Title: Macaca mulatta ENO1 phosphopyruvate hydratase

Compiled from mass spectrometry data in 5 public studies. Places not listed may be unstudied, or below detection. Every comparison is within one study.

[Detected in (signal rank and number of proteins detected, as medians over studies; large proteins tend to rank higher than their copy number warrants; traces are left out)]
spleen: rank 34 of 6400 (1 study)
thymus: rank 38 of 6800 (1 study)
superior temporal gyrus: rank 43 of 6000 (1 study)
hippocampus: rank 46 of 5800 (1 study)
skin of back: rank 45 of 5300 (1 study)
duodenum: rank 48 of 5900 (1 study)
supramarginal gyrus: rank 50 of 6200 (1 study)
adrenal gland: rank 66 of 7100 (1 study)
thyroid gland: rank 56 of 5000 (1 study)
pituitary gland: rank 72 of 7200 (1 study)
liver: rank 69 of 4900 (1 study)
cecum: rank 80 of 6500 (1 study)
ovary: rank 68 of 4400 (1 study)
dorsolateral prefrontal cortex: rank 35 of 1100 (1 study)
uterus: rank 75 of 4800 (1 study)
ileocecum: rank 88 of 5300 (1 study)
lung: rank 100 of 6200 (1 study)
aortic arch: rank 96 of 4800 (1 study)
seminal plasma: rank 59 of 1600 (1 study)
entorhinal cortex: rank 52 of 1300 (1 study)
primary visual cortex: rank 51 of 1200 (1 study)
carotid artery: rank 120 of 4500 (1 study)
heart: rank 140 of 3300 (1 study)
femoral vein: rank 150 of 3300 (1 study)
hypothalamus: rank 260 of 6100 (1 study)
kidney: rank 310 of 5900 (1 study)
frontal pole: rank 330 of 6000 (1 study)
fallopian tube: rank 350 of 6400 (1 study)
stomach: rank 420 of 6600 (1 study)
facial skin: rank 310 of 3400 (1 study)
femoral artery: rank 350 of 3500 (1 study)
skeletal muscle: rank 330 of 2000 (1 study)
pancreas: rank 600 of 5300 (1 study)
cerebrospinal fluid: rank 360 of 750 (1 study)

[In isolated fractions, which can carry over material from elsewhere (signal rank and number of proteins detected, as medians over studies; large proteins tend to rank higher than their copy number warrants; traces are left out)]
lens nucleus, water-insoluble fraction: rank 29 of 270 (1 study)
lens nucleus, water-soluble fraction: rank 26 of 180 (1 study)